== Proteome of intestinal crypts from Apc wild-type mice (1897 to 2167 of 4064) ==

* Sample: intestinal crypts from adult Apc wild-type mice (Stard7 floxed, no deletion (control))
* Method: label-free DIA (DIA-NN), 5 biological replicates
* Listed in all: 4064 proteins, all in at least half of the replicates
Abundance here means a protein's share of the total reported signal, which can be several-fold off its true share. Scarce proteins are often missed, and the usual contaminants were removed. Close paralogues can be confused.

Rank	Gene	Accession	Name	Amount (ppm)	Detected in
1897	Micu2	Q8CD10	Calcium uptake protein 2, mitochondrial	39	5/5
1898	Supt5h	O55201	Transcription elongation factor SPT5	39	5/5
1899	Ank3	G5E8K5	Ankyrin-3	39	5/5
1900	Pnisr	A2AJT4	Arginine/serine-rich protein PNISR	39	5/5
1901	Sap130	Q8BIH0	Histone deacetylase complex subunit SAP130	39	5/5
1902	Dock1	Q8BUR4	Dedicator of cytokinesis protein 1	39	5/5
1903	Mtmr6	Q8VE11	Phosphatidylinositol-3,5-bisphosphate 3-phosphatase MTMR6	39	5/5
1904	Metap2	O08663	Methionine aminopeptidase 2	39	5/5
1905	Cd2bp2	Q9CWK3	CD2 antigen cytoplasmic tail-binding protein 2	39	5/5
1906	Fbp2	P70695	Fructose-1,6-bisphosphatase isozyme 2	39	5/5
1907	Reep4	Q8K072	Receptor expression-enhancing protein 4	39	5/5
1908	Fa2h	Q5MPP0	Fatty acid 2-hydroxylase	39	5/5
1909	Rnh1	Q91VI7	Ribonuclease inhibitor	38	5/5
1910	Cfb	P04186	Complement factor B	38	5/5
1911	Cnpy3	Q9DAU1	Protein canopy homolog 3	38	5/5
1912	Igkc	P01837	Immunoglobulin kappa constant	38	5/5
1913	Pde4dip	Q80YT7	Myomegalin	38	5/5
1914	Got1	P05201	Aspartate aminotransferase, cytoplasmic	38	5/5
1915	Chlsn	Q9CXL3	Cholesin	38	5/5
1916	Ptrh2	Q8R2Y8	Peptidyl-tRNA hydrolase 2, mitochondrial	38	5/5
1917	Slc7a6os	Q7TPE5	Probable RNA polymerase II nuclear localization protein SLC7A6OS	38	5/5
1918	Atl2	Q6PA06	Atlastin-2	38	5/5
1919	Gpat3	Q8C0N2	Glycerol-3-phosphate acyltransferase 3	38	5/5
1920	Fga	E9PV24	Fibrinogen alpha chain	38	5/5
1921	Abhd16a	Q9Z1Q2	Phosphatidylserine lipase ABHD16A	38	5/5
1922	Sytl2	Q99N50	Synaptotagmin-like protein 2	38	5/5
1923	Phrf1	A6H619	PHD and RING finger domain-containing protein 1	38	5/5
1924	Strn3	Q9ERG2	Striatin-3	38	5/5
1925	Yipf3	Q3UDR8	Protein YIPF3	38	5/5
1926	Dazap1	Q9JII5	DAZ-associated protein 1	38	5/5
1927	Pnkd	A0A0R4J1J1	Probable hydrolase PNKD	38	5/5
1928	Dcps	Q9DAR7	m7GpppX diphosphatase	38	5/5
1929	Fkbp8	O35465	Peptidyl-prolyl cis-trans isomerase FKBP8	38	5/5
1930	Znf800	Q0VEE6	Zinc finger protein 800	38	5/5
1931	Dnpep	Q9Z2W0	Aspartyl aminopeptidase	38	5/5
1932	Nenf	Q9CQ45	Neudesin	38	5/5
1933	Dcaf13	Q6PAC3	DDB1- and CUL4-associated factor 13	38	5/5
1934	Timm10b	Q9WV96	Mitochondrial import inner membrane translocase subunit Tim10 B	38	5/5
1935	Ppie	Q9QZH3	Peptidyl-prolyl cis-trans isomerase E	38	5/5
1936	Nedd4l	Q8CFI0	E3 ubiquitin-protein ligase NEDD4-like	38	5/5
1937	Dusp28	Q8BTR5	Dual specificity phosphatase 28	38	5/5
1938	Med25	Q8VCB2	Mediator of RNA polymerase II transcription subunit 25	38	5/5
1939	Kpna4	O35343	Importin subunit alpha-3	38	5/5
1940	Ampd2	Q9DBT5	AMP deaminase 2	38	5/5
1941	Ncbp2	Q9CQ49	Nuclear cap-binding protein subunit 2	38	5/5
1942	Spcs2	Q9CYN2	Signal peptidase complex subunit 2	38	5/5
1943	Tnpo1	Q8BFY9	Transportin-1	38	5/5
1944	Sec62	Q8BU14	Translocation protein SEC62	38	5/5
1945	Wdr13	Q91V09	WD repeat-containing protein 13	37	5/5
1946	Gbp7	Q91Z40	Guanylate-binding protein 7	37	5/5
1947	Anxa5	P48036	Annexin A5	37	5/5
1948	Ap1b1	O35643	AP-1 complex subunit beta-1	37	5/5
1949	Os9	Q8K2C7	Protein OS-9	37	5/5
1950	Gcnt3	Q5JCT0	Beta-1,3-galactosyl-O-glycosyl-glycoprotein beta-1,6-N-acetylglucosaminyltransferase 3	37	5/5
1951	As3mt	Q91WU5	Arsenite methyltransferase	37	5/5
1952	Uhrf1	Q8VDF2	E3 ubiquitin-protein ligase UHRF1	37	5/5
1953	Ptcd3	Q14C51	Small ribosomal subunit protein mS39	37	5/5
1954	Gfm2	Q8R2Q4	Ribosome-releasing factor 2, mitochondrial	37	5/5
1955	Rbm17	Q8JZX4	Splicing factor 45	37	5/5
1956	Cbx5	Q61686	Chromobox protein homolog 5	37	5/5
1957	Pdcd4	Q61823	Programmed cell death protein 4	37	5/5
1958	Utp3	Q9JI13	Something about silencing protein 10	37	5/5
1959	Nid1	P10493	Nidogen-1	37	5/5
1960	Cd38	P56528	ADP-ribosyl cyclase/cyclic ADP-ribose hydrolase 1	37	5/5
1961	Gtf2i	Q9ESZ8	General transcription factor II-I	37	5/5
1962	Stam2	O88811	Signal transducing adapter molecule 2	37	5/5
1963	Lsm1	Q8VC85	U6 snRNA-associated Sm-like protein LSm1	37	5/5
1964	Edc3	Q8K2D3	Enhancer of mRNA-decapping protein 3	37	5/5
1965	Evpl	Q9D952	Envoplakin	37	5/5
1966	Dis3l2	Q8CI75	DIS3-like exonuclease 2	37	5/5
1967	Ecpas	Q6PDI5	Proteasome adapter and scaffold protein ECM29	37	5/5
1968	Micos13	Q8R404	MICOS complex subunit MIC13	37	5/5
1969	Ndrg3	Q9QYF9	Protein NDRG3	37	5/5
1970	Spta1	P08032	Spectrin alpha chain, erythrocytic 1	36	4/5
1971	Cdca8	Q8BHX3	Borealin	36	5/5
1972	Ncstn	P57716	Nicastrin	36	5/5
1973	Tor1aip1	Q921T2	Torsin-1A-interacting protein 1	36	5/5
1974	Galnt3	P70419	Polypeptide N-acetylgalactosaminyltransferase 3	36	5/5
1975	Blnk	Q9QUN3	B-cell linker protein	36	5/5
1976	Ythdf3	Q8BYK6	YTH domain-containing family protein 3	36	5/5
1977	Prrc2c	Q3TLH4	Protein PRRC2C	36	5/5
1978	Zc3h4	Q6ZPZ3	Zinc finger CCCH domain-containing protein 4	36	5/5
1979	Fech	P22315	Ferrochelatase, mitochondrial	36	5/5
1980	Ap2b1	Q9DBG3	AP-2 complex subunit beta	36	5/5
1981	Ncoa5	Q91W39	Nuclear receptor coactivator 5	36	5/5
1982	Prr14	Q7TPN9	Proline-rich protein 14	36	5/5
1983	Clca3b	E9PUL3	Chloride channel accessory 3B	36	5/5
1984	Dclk1	Q9JLM8	Serine/threonine-protein kinase DCLK1	36	5/5
1985	Terf2	O35144	Telomeric repeat-binding factor 2	36	5/5
1986	Rbbp6	P97868	E3 ubiquitin-protein ligase RBBP6	36	5/5
1987	Hao2	Q9NYQ2	2-Hydroxyacid oxidase 2	36	5/5
1988	Gns	Q8BFR4	N-acetylglucosamine-6-sulfatase	36	5/5
1989	Zc3h14	Q8BJ05	Zinc finger CCCH domain-containing protein 14	36	5/5
1990	Zbp1	Q9QY24	Z-DNA-binding protein 1	36	5/5
1991	Dlg1	Q811D0	Disks large homolog 1	36	5/5
1992	Ino80c	Q8BHA0	INO80 complex subunit C	36	5/5
1993	Cnpy4	Q8BQ47	Protein canopy homolog 4	36	5/5
1994	Isy1	Q69ZQ2	Pre-mRNA-splicing factor ISY1 homolog	36	5/5
1995	Aup1	P70295	Lipid droplet-regulating VLDL assembly factor AUP1	36	5/5
1996	Mapk13	Q9Z1B7	Mitogen-activated protein kinase 13	36	5/5
1997	Atg7	Q9D906	Ubiquitin-like modifier-activating enzyme ATG7	36	5/5
1998	Brd4	Q9ESU6	Bromodomain-containing protein 4	36	5/5
1999	Tmx1	Q8VBT0	Thioredoxin-related transmembrane protein 1	36	5/5
2000	Kri1	Q8VDQ9	Protein KRI1 homolog	36	5/5
2001	M6pr	P24668	Cation-dependent mannose-6-phosphate receptor	36	5/5
2002	Tex264	E9Q137	Testis-expressed protein 264 homolog	36	5/5
2003	Pop1	Q8K205	Processing of 1, ribonuclease P/MRP family, (S. cerevisiae)	36	5/5
2004	Chtop	Q9CY57	Chromatin target of PRMT1 protein	36	5/5
2005	Bola1	Q9D8S9	BolA-like protein 1	36	5/5
2006	Galnt10	Q6P9S7	Polypeptide N-acetylgalactosaminyltransferase 10	36	5/5
2007	Cdk11b	P24788	Cyclin-dependent kinase 11B	36	5/5
2008	Chst4	Q9R1I1	Carbohydrate sulfotransferase 4	36	5/5
2009	Fam98b	Q80VD1	Protein FAM98B	36	5/5
2010	Naa10	Q9QY36	N-alpha-acetyltransferase 10	36	5/5
2011	Ap1m1/Ap1m2	P35585	AP-1 complex subunit mu-1	36	5/5
2012	Stat6	P52633	Signal transducer and transcription activator 6	36	5/5
2013	Rprd1a	Q8VDS4	Regulation of nuclear pre-mRNA domain-containing protein 1A	35	5/5
2014	Ceacam1	P31809	Cell adhesion molecule CEACAM1	35	5/5
2015	Ctbp2	P56546	C-terminal-binding protein 2	35	5/5
2016	Dusp23	Q6NT99	Dual specificity protein phosphatase 23	35	5/5
2017	Rpap1	Q80TE0	RNA polymerase II-associated protein 1	35	5/5
2018	Zfyve19	Q9DAZ9	Abscission/NoCut checkpoint regulator	35	5/5
2019	Sdcbp2	Q99JZ0	Syntenin-2	35	5/5
2020	Iba57	Q8CAK1	Iron-sulfur cluster assembly factor IBA57, mitochondrial	35	5/5
2021	Xrcc6	P23475	X-ray repair cross-complementing protein 6	35	5/5
2022	Snx5	Q9D8U8	Sorting nexin-5	35	5/5
2023	Fdx2	Q9CPW2	Ferredoxin-2, mitochondrial	35	5/5
2024	Luc7l	Q9CYI4	Putative RNA-binding protein Luc7-like 1	35	5/5
2025	Rpap3	Q9D706	RNA polymerase II-associated protein 3	35	5/5
2026	Mpp1	P70290	55 kDa erythrocyte membrane protein	35	5/5
2027	Fdx1	P46656	Adrenodoxin, mitochondrial	35	5/5
2028	Ppih	Q9D868	Peptidyl-prolyl cis-trans isomerase H	35	5/5
2029	Naxe	Q8K4Z3	NAD(P)H-hydrate epimerase	35	5/5
2030	Nrf1	Q9WU00	Nuclear respiratory factor 1	35	5/5
2031	Tmcc3	Q8R310	Transmembrane and coiled-coil domain protein 3	35	5/5
2032	Bphl	Q8R164	Serine hydrolase BPHL	35	5/5
2033	Dnmt3a	O88508	DNA (cytosine-5)-methyltransferase 3A	35	5/5
2034	Picalm	Q7M6Y3	Phosphatidylinositol-binding clathrin assembly protein	35	5/5
2035	Hibadh	Q99L13	3-hydroxyisobutyrate dehydrogenase, mitochondrial	35	5/5
2036	Vdac3	Q60931	Non-selective voltage-gated ion channel VDAC3	35	5/5
2037	Pak4	Q8BTW9	Serine/threonine-protein kinase PAK 4	35	5/5
2038	Uba5	Q8VE47	Ubiquitin-like modifier-activating enzyme 5	35	5/5
2039	Ksr1	Q61097	Kinase suppressor of Ras 1	35	5/5
2040	Gse1	Q3U3C9	Genetic suppressor element 1	35	5/5
2041	Trip12	G5E870	E3 ubiquitin-protein ligase TRIP12	35	5/5
2042	Cdc42	P60766	Cell division control protein 42 homolog	35	5/5
2043	Sec23a/Sec23b	Q01405	Protein transport protein Sec23A	35	5/5
2044	Ccn3	Q64299	CCN family member 3	35	5/5
2045	Appl2	Q8K3G9	DCC-interacting protein 13-beta	34	5/5
2046	Mmaa	Q8C7H1	Methylmalonic aciduria type A homolog, mitochondrial	34	5/5
2047	Eef1e1	Q9D1M4	Eukaryotic translation elongation factor 1 epsilon-1	34	5/5
2048	Zc3h18	Q0P678	Zinc finger CCCH domain-containing protein 18	34	5/5
2049	Bicdl2	Q8CHW5	BICD family-like cargo adapter 2	34	5/5
2050	Cic	Q924A2	Protein capicua homolog	34	5/5
2051	Psmd5	Q8BJY1	26S proteasome non-ATPase regulatory subunit 5	34	5/5
2052	Ncor1	Q60974	Nuclear receptor corepressor 1	34	5/5
2053	Ppp2r5e	Q61151	Serine/threonine-protein phosphatase 2A 56 kDa regulatory subunit epsilon isoform	34	5/5
2054	Cluh	Q5SW19	Clustered mitochondria protein homolog	34	5/5
2055	Dhrs1	Q99L04	Dehydrogenase/reductase SDR family member 1	34	5/5
2056	Tmf1	B9EKI3	TATA element modulatory factor	34	5/5
2057	Dctn5	Q9QZB9	Dynactin subunit 5	34	5/5
2058	Gigyf2	Q6Y7W8	GRB10-interacting GYF protein 2	34	5/5
2059	Arhgef5	E9Q7D5	Rho guanine nucleotide exchange factor 5	34	5/5
2060	Lsm7	Q9CQQ8	U6 snRNA-associated Sm-like protein LSm7	34	5/5
2061	Babam1	Q3UI43	BRISC and BRCA1-A complex member 1	34	5/5
2062	Glb1	P23780	Beta-galactosidase	34	5/5
2063	Ptp4a2/Ptp4a1	O70274	Protein tyrosine phosphatase type IVA 2	34	5/5
2064	Hpse	Q6YGZ1	Heparanase	34	5/5
2065	Fyttd1	Q91Z49	UAP56-interacting factor	34	5/5
2066	Cpped1	Q8BFS6	Serine/threonine-protein phosphatase CPPED1	34	5/5
2067	Eml1	Q05BC3	Echinoderm microtubule-associated protein-like 1	34	5/5
2068	Smpd3	Q9JJY3	Sphingomyelin phosphodiesterase 3	34	5/5
2069	Psmc6	P62334	26S proteasome regulatory subunit 10B	34	5/5
2070	Gorasp1	Q91X51	Golgi reassembly-stacking protein 1	34	5/5
2071	Kdm2a	P59997	Lysine-specific demethylase 2A	34	5/5
2072	Rsl1d1	Q8BVY0	Ribosomal L1 domain-containing protein 1	34	5/5
2073	Xylb	Q3TNA1	Xylulose kinase	34	5/5
2074	Nudt9	Q8BVU5	ADP-ribose pyrophosphatase, mitochondrial	34	5/5
2075	Prkra	Q9WTX2	Interferon-inducible double-stranded RNA-dependent protein kinase activator A	34	5/5
2076	S100a11	P50543	Protein S100-A11	34	5/5
2077	Pds5a	Q6A026	Sister chromatid cohesion protein PDS5 homolog A	34	5/5
2078	Nup85	Q8R480	Nuclear pore complex protein Nup85	34	5/5
2079	Eif3d	O70194	Eukaryotic translation initiation factor 3 subunit D	33	5/5
2080	Tcea1	P10711	Transcription elongation factor A protein 1	33	5/5
2081	Gpd2	Q64521	Glycerol-3-phosphate dehydrogenase, mitochondrial	33	5/5
2082	Rtn3	Q9ES97	Reticulon-3	33	5/5
2083	Znrd2	P56873	Protein ZNRD2	33	5/5
2084	Fcho2	Q3UQN2	F-BAR domain only protein 2	33	5/5
2085	Col14a1	Q80X19	Collagen alpha-1(XIV) chain	33	5/5
2086	Igkv6-23	A0A140T8N5	Immunoglobulin kappa variable 6-23	33	5/5
2087	Ccdc93	Q7TQK5	Coiled-coil domain-containing protein 93	33	5/5
2088	Ranbp3	Q9CT10	Ran-binding protein 3	33	5/5
2089	Pcyox1	Q9CQF9	Prenylcysteine oxidase 1	33	5/5
2090	Nop16	Q9CPT5	Nucleolar protein 16	33	5/5
2091	Sh3d19	Q91X43	SH3 domain-containing protein 19	33	5/5
2092	Mrpl1	Q99N96	Large ribosomal subunit protein uL1m	33	5/5
2093	Cars1	Q9ER72	Cysteine--tRNA ligase, cytoplasmic	33	5/5
2094	Cbr2	P08074	Carbonyl reductase [NADPH] 2	33	5/5
2095	Rbm8a	Q9CWZ3	RNA-binding protein 8A	33	5/5
2096	Golph3l	Q8R088	Golgi phosphoprotein 3-like	33	5/5
2097	Strn4	P58404	Striatin-4	33	5/5
2098	Nap1l1	P28656	Nucleosome assembly protein 1-like 1	33	5/5
2099	Pcsk1n	Q9QXV0	ProSAAS	33	5/5
2100	Dido1	Q8C9B9	Death-inducer obliterator 1	33	5/5
2101	Uaca	Q8CGB3	Uveal autoantigen with coiled-coil domains and ankyrin repeats	33	5/5
2102	Slc4a2	P13808	Anion exchange protein 2	33	5/5
2103	Cant1	Q8VCF1	Soluble calcium-activated nucleotidase 1	33	5/5
2104	Tars1	Q9D0R2	Threonine--tRNA ligase 1, cytoplasmic	33	5/5
2105	Trim14	Q8BVW3	Tripartite motif-containing protein 14	33	5/5
2106	Serpinh1	P19324	Serpin H1	33	5/5
2107	Akr1b8	P45377	Aldose reductase-related protein 2	33	5/5
2108	Pnkp	Q9JLV6	Bifunctional polynucleotide phosphatase/kinase	33	5/5
2109	Lsm6	P62313	U6 snRNA-associated Sm-like protein LSm6	33	5/5
2110	Chchd1	Q9CQA6	Small ribosomal subunit protein mS37	33	5/5
2111	Tsc22d4	Q9EQN3	TSC22 domain family protein 4	32	5/5
2112	Oplah	Q8K010	5-oxoprolinase	32	5/5
2113	Tubb3	Q9ERD7	Tubulin beta-3 chain	32	4/5
2114	Egfr	Q01279	Epidermal growth factor receptor	32	5/5
2115	Lamtor1	Q9CQ22	Ragulator complex protein LAMTOR1	32	5/5
2116	Msh2	P43247	DNA mismatch repair protein Msh2	32	5/5
2117	Mapre1	Q61166	Microtubule-associated protein RP/EB family member 1	32	5/5
2118	Rpp25l	Q99JH1	Ribonuclease P protein subunit p25-like protein	32	5/5
2119	Lrrc40	Q9CRC8	Leucine-rich repeat-containing protein 40	32	5/5
2120	Rps19bp1	Q8C6B9	Active regulator of SIRT1	32	5/5
2121	Chd1	P40201	Chromodomain-helicase-DNA-binding protein 1	32	5/5
2122	Ankzf1	Q80UU1	tRNA endonuclease ANKZF1	32	5/5
2123	Appl1	Q8K3H0	DCC-interacting protein 13-alpha	32	5/5
2124	Rrp15	Q9CYX7	RRP15-like protein	32	5/5
2125	Zhx2	Q8C0C0	Zinc fingers and homeoboxes protein 2	32	5/5
2126	Rfk	Q8CFV9	Riboflavin kinase	32	5/5
2127	Eif2b5	Q8CHW4	Translation initiation factor eIF2B subunit epsilon	32	5/5
2128	Ube2l3	P68037	Ubiquitin-conjugating enzyme E2 L3	32	5/5
2129	Stard10	Q9JMD3	START domain-containing protein 10	32	5/5
2130	Rap1a/Rap1b	P62835	Ras-related protein Rap-1A	32	5/5
2131	Tomm20	Q9DCC8	Mitochondrial import receptor subunit TOM20 homolog	32	5/5
2132	Rdh11	Q9QYF1	Retinol dehydrogenase 11	32	5/5
2133	Tpp1	O89023	Tripeptidyl-peptidase 1	32	5/5
2134	Nme2	Q01768	Nucleoside diphosphate kinase B	32	5/5
2135	Sumf1	Q8R0F3	Formylglycine-generating enzyme	32	5/5
2136	Chmp2b	Q8BJF9	Charged multivesicular body protein 2b	32	5/5
2137	Mcm7	Q61881	DNA replication licensing factor MCM7	32	5/5
2138	Pir	Q9D711	Pirin	32	5/5
2139	Nop58	Q6DFW4	Nucleolar protein 58	31	5/5
2140	Pitrm1	Q8K411	Presequence protease, mitochondrial	31	5/5
2141	Gcn1	E9PVA8	Stalled ribosome sensor GCN1	31	5/5
2142	Esyt1	Q3U7R1	Extended synaptotagmin-1	31	5/5
2143	Xdh	Q00519	Xanthine dehydrogenase/oxidase	31	5/5
2144	Rfx1	P48377	MHC class II regulatory factor RFX1	31	5/5
2145	Entpd5	Q9WUZ9	Ectonucleoside triphosphate diphosphohydrolase 5	31	5/5
2146	Nudcd2	Q9CQ48	NudC domain-containing protein 2	31	5/5
2147	Dnajc7	Q9QYI3	DnaJ homolog subfamily C member 7	31	5/5
2148	B4galnt3	Q6L8S8	Beta-1,4-N-acetylgalactosaminyltransferase 3	31	5/5
2149	Psma5	Q9Z2U1	Proteasome subunit alpha type-5	31	5/5
2150	Dnajc1	Q61712	DnaJ homolog subfamily C member 1	31	5/5
2151	Memo1	Q91VH6	Protein MEMO1	31	5/5
2152	B3gnt7	Q8K0J2	UDP-GlcNAc:betaGal beta-1,3-N-acetylglucosaminyltransferase 7	31	5/5
2153	Cyp3a13	Q64464	Cytochrome P450 3A13	31	5/5
2154	Anxa7	Q07076	Annexin A7	31	5/5
2155	Sult1d1	Q3UZZ6	Sulfotransferase 1 family member D1	31	5/5
2156	Uqcr10	Q8R1I1	Cytochrome b-c1 complex subunit 9	31	5/5
2157	Rpf2	Q9JJ80	Ribosome production factor 2 homolog	31	5/5
2158	Sec23ip	Q6NZC7	SEC23-interacting protein	31	5/5
2159	Slc27a4	Q91VE0	Long-chain fatty acid transport protein 4	31	5/5
2160	Chrac1	Q9JKP8	Chromatin accessibility complex protein 1	31	5/5
2161	Csnk1d	Q9DC28	Casein kinase I isoform delta	31	5/5
2162	Kpna3	O35344	Importin subunit alpha-4	31	5/5
2163	Ctsc	P97821	Dipeptidyl peptidase 1	31	5/5
2164	Ufc1	Q9CR09	Ubiquitin-fold modifier-conjugating enzyme 1	31	5/5
2165	Fdps	Q920E5	Farnesyl pyrophosphate synthase	31	5/5
2166	Clip2	Q9Z0H8	CAP-Gly domain-containing linker protein 2	31	5/5
2167	Atxn2	O70305	Ataxin-2	31	5/5